Canis lupus CYC1 (Cytochrome c1)

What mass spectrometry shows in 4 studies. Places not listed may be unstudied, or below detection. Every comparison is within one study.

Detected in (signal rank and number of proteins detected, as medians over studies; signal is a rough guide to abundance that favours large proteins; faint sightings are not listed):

- mammary tumor [rank 420 of 2000 (1 study)]
- endothelial colony-forming cells [rank 1600 of 7200 (1 study)]

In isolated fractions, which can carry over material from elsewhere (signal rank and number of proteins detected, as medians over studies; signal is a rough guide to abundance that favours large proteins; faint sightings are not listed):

- distal colon, mucus [rank 430 of 3600 (1 study)]
- duodenum, mucus [rank 560 of 3300 (1 study)]
- jejunum, mucus [rank 620 of 3500 (1 study)]
- cecum, mucus [rank 570 of 2700 (1 study)]
- ileum, mucus [rank 740 of 3100 (1 study)]
- proximal colon, mucus [rank 740 of 3200 (1 study)]

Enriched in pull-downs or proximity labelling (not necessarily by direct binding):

- claudin 15 pull-down vs GFP alone — anti-GFP pull-downs from MDCK-C7 cells expressing tagged human claudins or GFP — 2.3× (n=4)